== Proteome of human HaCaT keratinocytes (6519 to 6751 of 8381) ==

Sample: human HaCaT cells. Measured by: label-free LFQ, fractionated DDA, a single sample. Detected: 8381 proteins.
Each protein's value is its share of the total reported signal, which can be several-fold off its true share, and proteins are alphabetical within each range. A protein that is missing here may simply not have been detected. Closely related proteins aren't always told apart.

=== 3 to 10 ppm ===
{"symbol": "ACTN4", "protein": ""}
{"symbol": "AIRIM", "protein": "AFG2-interacting ribosome maturation factor"}
{"symbol": "ALKBH2", "protein": "DNA oxidative demethylase ALKBH2"}
{"symbol": "ANAPC10", "protein": "Anaphase-promoting complex subunit 10"}
{"symbol": "ANKRD10", "protein": "Ankyrin repeat domain-containing protein 10"}
{"symbol": "ANKRD11", "protein": "Ankyrin repeat domain-containing protein 11"}
{"symbol": "ANKRD39", "protein": "Ankyrin repeat domain-containing protein 39"}
{"symbol": "ANO10", "protein": "Anoctamin-10"}
{"symbol": "APPL1", "protein": "DCC-interacting protein 13-alpha"}
{"symbol": "APPL2", "protein": "DCC-interacting protein 13-beta"}
{"symbol": "ATN1", "protein": "Atrophin-1"}
{"symbol": "ATXN1L", "protein": "Ataxin-1-like"}
{"symbol": "B4DG31", "protein": "Plastin-3"}
{"symbol": "B4DVM9", "protein": "[histone H3]-trimethyl-L-lysine(4) demethylase"}
{"symbol": "BCKDK", "protein": "Branched-chain alpha-ketoacid dehydrogenase kinase"}
{"symbol": "C2orf68", "protein": "UPF0561 protein C2orf68"}
{"symbol": "CCDC127", "protein": "Coiled-coil domain-containing protein 127"}
{"symbol": "CD82", "protein": "CD82 antigen"}
{"symbol": "CDC25B", "protein": "M-phase inducer phosphatase 2"}
{"symbol": "CFAP97", "protein": "Cilia- and flagella-associated protein 97"}
{"symbol": "CHML", "protein": "Rab proteins geranylgeranyltransferase component A 2"}
{"symbol": "CHSY1", "protein": "Chondroitin sulfate synthase 1"}
{"symbol": "CLCN3", "protein": "H(+)/Cl(-) exchange transporter 3"}
{"symbol": "CLEC16A", "protein": "Protein CLEC16A"}
{"symbol": "CPTP", "protein": "Ceramide-1-phosphate transfer protein"}
{"symbol": "CRTC1", "protein": "CREB-regulated transcription coactivator 1"}
{"symbol": "DTWD2", "protein": "tRNA-uridine aminocarboxypropyltransferase 2"}
{"symbol": "EFS", "protein": "Embryonal Fyn-associated substrate"}
{"symbol": "ELP6", "protein": "Elongator complex protein 6"}
{"symbol": "EOGT", "protein": "EGF domain-specific O-linked N-acetylglucosamine transferase"}
{"symbol": "ERCC6L2", "protein": "DNA excision repair protein ERCC-6-like 2"}
{"symbol": "FAM168A", "protein": "Protein FAM168A"}
{"symbol": "FAM3A", "protein": "Protein FAM3A"}
{"symbol": "FBXL20", "protein": "F-box/LRR-repeat protein 20"}
{"symbol": "FBXL8", "protein": "F-box/LRR-repeat protein 8"}
{"symbol": "FBXO28", "protein": "F-box only protein 28"}
{"symbol": "FBXO4", "protein": "F-box only protein 4"}
{"symbol": "GEN1", "protein": "Flap endonuclease GEN homolog 1"}
{"symbol": "GORAB", "protein": "RAB6-interacting golgin"}
{"symbol": "GTF2I", "protein": "General transcription factor II-I"}
{"symbol": "HIGD1A", "protein": "HIG1 domain family member 1A, mitochondrial"}
{"symbol": "IFFO2", "protein": "Intermediate filament family orphan 2"}
{"symbol": "IFIH1", "protein": "Interferon-induced helicase C domain-containing protein 1"}
{"symbol": "INTS6L", "protein": "Integrator complex subunit 6-like"}
{"symbol": "INTS8", "protein": "Integrator complex subunit 8"}
{"symbol": "IPMK", "protein": "Inositol polyphosphate multikinase"}
{"symbol": "KLF13", "protein": "Krueppel-like factor 13"}
{"symbol": "KMT5A", "protein": "N-lysine methyltransferase KMT5A"}
{"symbol": "LAMTOR4", "protein": "Ragulator complex protein LAMTOR4"}
{"symbol": "LCMT2", "protein": "tRNA wybutosine-synthesizing protein 4"}
{"symbol": "LDB1", "protein": "LIM domain-binding protein 1"}
{"symbol": "LIN9", "protein": "Protein lin-9 homolog"}
{"symbol": "LMBRD2", "protein": "G-protein coupled receptor-associated protein LMBRD2"}
{"symbol": "LTO1", "protein": "Protein LTO1 homolog"}
{"symbol": "MAB21L4", "protein": "Protein mab-21-like 4"}
{"symbol": "MAD2L1BP", "protein": "MAD2L1-binding protein"}
{"symbol": "MAP3K5", "protein": "Mitogen-activated protein kinase kinase kinase 5"}
{"symbol": "MAPKAP1", "protein": "Target of rapamycin complex 2 subunit MAPKAP1"}
{"symbol": "MARVELD1", "protein": "MARVEL domain-containing protein 1"}
{"symbol": "MED13L", "protein": "Mediator of RNA polymerase II transcription subunit 13-like"}
{"symbol": "MICOS10", "protein": "MICOS complex subunit MIC10"}
{"symbol": "MMACHC", "protein": "Cyanocobalamin reductase / alkylcobalamin dealkylase"}
{"symbol": "MSL1", "protein": "Male-specific lethal 1 homolog"}
{"symbol": "MTCL1", "protein": "Microtubule cross-linking factor 1"}
{"symbol": "MTMR10", "protein": "Myotubularin-related protein 10"}
{"symbol": "MUTYH", "protein": "Adenine DNA glycosylase"}
{"symbol": "NDST1", "protein": "Bifunctional heparan sulfate N-deacetylase/N-sulfotransferase 1"}
{"symbol": "NDUFAF5", "protein": "Arginine-hydroxylase NDUFAF5, mitochondrial"}
{"symbol": "NKAPD1", "protein": "Uncharacterized protein NKAPD1"}
{"symbol": "NSMAF", "protein": "Protein FAN"}
{"symbol": "NTHL1", "protein": "Endonuclease III-like protein 1"}
{"symbol": "PASK", "protein": "PAS domain-containing serine/threonine-protein kinase"}
{"symbol": "PGAP4", "protein": "GPI-N-acetylgalactosamine transferase PGAP4"}
{"symbol": "PIAS4", "protein": "E3 SUMO-protein ligase PIAS4"}
{"symbol": "PIP4K2A", "protein": "Phosphatidylinositol 5-phosphate 4-kinase type-2 alpha"}
{"symbol": "POLR3H", "protein": "DNA-directed RNA polymerase III subunit RPC8"}
{"symbol": "PRXL2C", "protein": "Peroxiredoxin-like 2C"}
{"symbol": "RAB3A", "protein": "Ras-related protein Rab-3A"}
{"symbol": "RAB4B", "protein": "Ras-related protein Rab-4B"}
{"symbol": "RAPH1", "protein": "Ras association (RalGDS/AF-6) and pleckstrin homology domains 1"}
{"symbol": "REEP6", "protein": "Receptor expression-enhancing protein 6"}
{"symbol": "RNF138", "protein": "E3 ubiquitin-protein ligase RNF138"}
{"symbol": "RNF220", "protein": "E3 ubiquitin-protein ligase RNF220"}
{"symbol": "RPL26L1", "protein": "Ribosomal protein uL24-like"}
{"symbol": "RPP25", "protein": "Ribonuclease P protein subunit p25"}
{"symbol": "SAMD4A", "protein": "Protein Smaug homolog 1"}
{"symbol": "SBF2", "protein": "Myotubularin-related protein 13"}
{"symbol": "SCRN3", "protein": "Secernin-3"}
{"symbol": "SDHAF4", "protein": "Succinate dehydrogenase assembly factor 4, mitochondrial"}
{"symbol": "SEC22A", "protein": "Vesicle-trafficking protein SEC22a"}
{"symbol": "SENP2", "protein": "Sentrin-specific protease 2"}
{"symbol": "SEPHS2", "protein": "Selenide, water dikinase 2"}
{"symbol": "SLC4A2", "protein": "Anion exchange protein 2"}
{"symbol": "SLC6A8", "protein": "Sodium- and chloride-dependent creatine transporter 1"}
{"symbol": "SLC7A6", "protein": "Y+L amino acid transporter 2"}
{"symbol": "SYTL2", "protein": "Synaptotagmin-like protein 2"}
{"symbol": "TAF8", "protein": "Transcription initiation factor TFIID subunit 8"}
{"symbol": "TBC1D32", "protein": "Protein broad-minded"}
{"symbol": "TCEA2", "protein": "Transcription elongation factor A protein 2"}
{"symbol": "TCEAL1", "protein": "Transcription elongation factor A protein-like 1"}
{"symbol": "TEPSIN", "protein": "AP-4 complex accessory subunit Tepsin"}
{"symbol": "TLR3", "protein": "Toll-like receptor 3"}
{"symbol": "TMEM120A", "protein": "Transmembrane protein 120A"}
{"symbol": "TMEM237", "protein": "Transmembrane protein 237"}
{"symbol": "TMEM62", "protein": "Transmembrane protein 62"}
{"symbol": "TSC22D3", "protein": "TSC22 domain family protein 3"}
{"symbol": "TTL", "protein": "Tubulin--tyrosine ligase"}
{"symbol": "TTYH3", "protein": "Protein tweety homolog 3"}
{"symbol": "UBE2J2", "protein": "Ubiquitin-conjugating enzyme E2 J2"}
{"symbol": "VCPKMT", "protein": "Protein N-lysine methyltransferase METTL21D"}
{"symbol": "VPS26C", "protein": "Vacuolar protein sorting-associated protein 26C"}
{"symbol": "WWC1", "protein": "Protein KIBRA"}
{"symbol": "YOD1", "protein": "Ubiquitin thioesterase OTU1"}
{"symbol": "ZC3H12A", "protein": "Endoribonuclease ZC3H12A"}
{"symbol": "ZC3H3", "protein": "Zinc finger CCCH domain-containing protein 3"}
{"symbol": "ZCCHC10", "protein": "Zinc finger CCHC domain-containing protein 10"}
{"symbol": "ZFYVE26", "protein": "Zinc finger FYVE domain-containing protein 26"}
{"symbol": "ZNF131", "protein": "Zinc finger protein 131"}
{"symbol": "ZNF324", "protein": "Zinc finger protein 324A"}
{"symbol": "ZNF836", "protein": "Zinc finger protein 836"}

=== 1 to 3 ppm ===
{"gene": "AHCYL2", "protein_name": "Adenosylhomocysteinase 3"}
{"gene": "ANK1", "protein_name": "Ankyrin-1"}
{"gene": "ANKRD16", "protein_name": "Ankyrin repeat domain-containing protein 16"}
{"gene": "AP5S1", "protein_name": "AP-5 complex subunit sigma-1"}
{"gene": "ARVCF", "protein_name": "Splicing regulator ARVCF"}
{"gene": "ASAP3", "protein_name": "Arf-GAP with SH3 domain, ANK repeat and PH domain-containing protein 3"}
{"gene": "ATAD2B", "protein_name": "ATPase family AAA domain-containing protein 2B"}
{"gene": "AUTS2", "protein_name": "Autism susceptibility gene 2 protein"}
{"gene": "B2R4A2", "protein_name": "Cytochrome b-c1 complex subunit 7"}
{"gene": "B3KVD4", "protein_name": "cDNA FLJ16429 fis, clone BRACE3008238, highly similar to Zinc finger and BTB domain-containing protein 4"}
{"gene": "B4E1P2", "protein_name": "cDNA FLJ59223, highly similar to C-Rel proto-oncogene protein"}
{"gene": "BCAS3", "protein_name": "BCAS3 microtubule associated cell migration factor"}
{"gene": "BCORL1", "protein_name": "BCL-6 corepressor-like protein 1"}
{"gene": "BDH1", "protein_name": "D-beta-hydroxybutyrate dehydrogenase, mitochondrial"}
{"gene": "CAMKK2", "protein_name": "Calcium/calmodulin-dependent protein kinase kinase 2"}
{"gene": "CBX6", "protein_name": "Chromobox protein homolog 6"}
{"gene": "CCNYL1", "protein_name": "Cyclin-Y-like protein 1"}
{"gene": "CD58", "protein_name": "Lymphocyte function-associated antigen 3"}
{"gene": "CDK18", "protein_name": "Cyclin-dependent kinase 18"}
{"gene": "CENPO", "protein_name": "Centromere protein O"}
{"gene": "COA1", "protein_name": "Cytochrome c oxidase assembly factor 1 homolog"}
{"gene": "CPQ", "protein_name": "Carboxypeptidase Q"}
{"gene": "CRBN", "protein_name": "Protein cereblon"}
{"gene": "CYB561A3", "protein_name": "Lysosomal membrane ascorbate-dependent ferrireductase CYB561A3"}
{"gene": "DCP2", "protein_name": "m7GpppN-mRNA hydrolase"}
{"gene": "DENND5A", "protein_name": "DENN domain-containing protein 5A"}
{"gene": "DEPDC5", "protein_name": "GATOR1 complex protein DEPDC5"}
{"gene": "DGCR2", "protein_name": "Integral membrane protein DGCR2/IDD"}
{"gene": "DOLK", "protein_name": "Dolichol kinase"}
{"gene": "EEIG1", "protein_name": "Early estrogen-induced gene 1 protein"}
{"gene": "ELOVL1", "protein_name": "Very long chain fatty acid elongase 1"}
{"gene": "ENTPD4", "protein_name": "Ectonucleoside triphosphate diphosphohydrolase 4"}
{"gene": "EPN3", "protein_name": "Epsin-3"}
{"gene": "EZH1", "protein_name": "Histone-lysine N-methyltransferase EZH1"}
{"gene": "FANCA", "protein_name": "Fanconi anemia group A protein"}
{"gene": "FLCN", "protein_name": "Folliculin"}
{"gene": "GAMT", "protein_name": "Guanidinoacetate N-methyltransferase"}
{"gene": "GANC", "protein_name": "Glucosidase, alpha neutral C"}
{"gene": "GDE1", "protein_name": "Glycerophosphodiester phosphodiesterase 1"}
{"gene": "GID4", "protein_name": "Glucose-induced degradation protein 4 homolog"}
{"gene": "GNA12", "protein_name": "Guanine nucleotide-binding protein subunit alpha-12"}
{"gene": "GPAT4", "protein_name": "Glycerol-3-phosphate acyltransferase 4"}
{"gene": "GTF3C6", "protein_name": "General transcription factor 3C polypeptide 6"}
{"gene": "HPS5", "protein_name": "BLOC-2 complex member HPS5"}
{"gene": "IAH1", "protein_name": "Isoamyl acetate-hydrolyzing esterase 1 homolog"}
{"gene": "IFT46", "protein_name": "Intraflagellar transport protein 46 homolog"}
{"gene": "IP6K1", "protein_name": "Inositol hexakisphosphate kinase 1"}
{"gene": "KDM5B", "protein_name": "Lysine-specific demethylase 5B"}
{"gene": "LARP1B", "protein_name": "La-related protein 1B"}
{"gene": "LIN54", "protein_name": "Protein lin-54 homolog"}
{"gene": "LNX2", "protein_name": "Ligand of Numb protein X 2"}
{"gene": "MAPK6", "protein_name": "Mitogen-activated protein kinase 6"}
{"gene": "METTL9", "protein_name": "Protein-L-histidine N-pros-methyltransferase"}
{"gene": "Mgu", "protein_name": "Uroporphyrinogen-III synthase"}
{"gene": "MIGA2", "protein_name": "Mitoguardin 2"}
{"gene": "MINDY3", "protein_name": "Ubiquitin carboxyl-terminal hydrolase MINDY-3"}
{"gene": "MME", "protein_name": "Neprilysin"}
{"gene": "MROH1", "protein_name": "Maestro heat-like repeat-containing protein family member 1"}
{"gene": "MRPL35", "protein_name": "Large ribosomal subunit protein bL35m"}
{"gene": "MUC5B", "protein_name": "Mucin-5B"}
{"gene": "NANP", "protein_name": "N-acylneuraminate-9-phosphatase"}
{"gene": "NAV3", "protein_name": "Neuron navigator 3"}
{"gene": "NR1H2", "protein_name": "Oxysterols receptor LXR-beta"}
{"gene": "NR2C1", "protein_name": "Nuclear receptor subfamily 2 group C member 1"}
{"gene": "NUDT12", "protein_name": "NAD-capped RNA hydrolase NUDT12"}
{"gene": "PLPP6", "protein_name": "Polyisoprenoid diphosphate/phosphate phosphohydrolase PLPP6"}
{"gene": "POM121", "protein_name": "Nuclear envelope pore membrane protein POM 121"}
{"gene": "PYGO2", "protein_name": "Pygopus homolog 2"}
{"gene": "RAB2B", "protein_name": "Ras-related protein Rab-2B"}
{"gene": "RAVER2", "protein_name": "Ribonucleoprotein PTB-binding 2"}
{"gene": "RBKS", "protein_name": "Ribokinase"}
{"gene": "RBM18", "protein_name": "Probable RNA-binding protein 18"}
{"gene": "RESDA1", "protein_name": "Cadherin EGF LAG seven-pass G-type receptor 3"}
{"gene": "REST", "protein_name": "RE1-silencing transcription factor"}
{"gene": "REXO1", "protein_name": "RNA exonuclease 1 homolog"}
{"gene": "RHBDF1", "protein_name": "Inactive rhomboid protein 1"}
{"gene": "RNF187", "protein_name": "E3 ubiquitin-protein ligase RNF187"}
{"gene": "RUFY2", "protein_name": "RUN and FYVE domain-containing protein 2"}
{"gene": "SDR16C5", "protein_name": "Epidermal retinol dehydrogenase 2"}
{"gene": "SENP5", "protein_name": "Sentrin-specific protease 5"}
{"gene": "SETMAR", "protein_name": "Histone-lysine N-methyltransferase SETMAR"}
{"gene": "SFR1", "protein_name": "Swi5-dependent recombination DNA repair protein 1 homolog"}
{"gene": "SH3RF1", "protein_name": "E3 ubiquitin-protein ligase SH3RF1"}
{"gene": "SIX4", "protein_name": "Homeobox protein SIX4"}
{"gene": "SLC23A2", "protein_name": "Solute carrier family 23 member 2"}
{"gene": "SLC31A1", "protein_name": "High affinity copper uptake protein 1"}
{"gene": "SLC35A3/MFSD14A", "protein_name": "UDP-N-acetylglucosamine transporter"}
{"gene": "SLC35C1", "protein_name": "GDP-fucose transporter 1"}
{"gene": "SLC66A2", "protein_name": "Solute carrier family 66 member 2"}
{"gene": "SLC67A1", "protein_name": "Solute carrier family 67 member A1"}
{"gene": "SNX29", "protein_name": "Sorting nexin-29"}
{"gene": "SP110", "protein_name": "Sp110 nuclear body protein"}
{"gene": "SRD5A3", "protein_name": "Polyprenal reductase"}
{"gene": "SREBF1", "protein_name": "Sterol regulatory element-binding protein 1"}
{"gene": "STAMBPL1", "protein_name": "AMSH-like protease"}
{"gene": "STBD1", "protein_name": "Starch-binding domain-containing protein 1"}
{"gene": "STIL", "protein_name": "SCL-interrupting locus protein"}
{"gene": "STK25", "protein_name": "Serine/threonine-protein kinase 25"}
{"gene": "TMEM185B/TMEM185A", "protein_name": "Transmembrane protein 185B"}
{"gene": "TMEM50A", "protein_name": "Transmembrane protein 50A"}
{"gene": "TRIM59", "protein_name": "Tripartite motif-containing protein 59"}
{"gene": "TSPAN14", "protein_name": "Tetraspanin-14"}
{"gene": "TTC21B", "protein_name": "Tetratricopeptide repeat protein 21B"}
{"gene": "UMAD1", "protein_name": "UBAP1-MVB12-associated (UMA)-domain containing protein 1"}
{"gene": "UNC119", "protein_name": "Protein unc-119 homolog A"}
{"gene": "WDR20", "protein_name": "WD repeat-containing protein 20"}
{"gene": "XYLB", "protein_name": "Xylulose kinase"}
{"gene": "YAF2", "protein_name": "YY1-associated factor 2"}
{"gene": "YIF1B", "protein_name": "Protein YIF1B"}
{"gene": "ZNF280D", "protein_name": "Zinc finger protein 280D"}
{"gene": "ZNF503", "protein_name": "Zinc finger protein 503"}
{"gene": "ZNF691", "protein_name": "Zinc finger protein 691"}
{"gene": "ZZZ3", "protein_name": "ZZ-type zinc finger-containing protein 3"}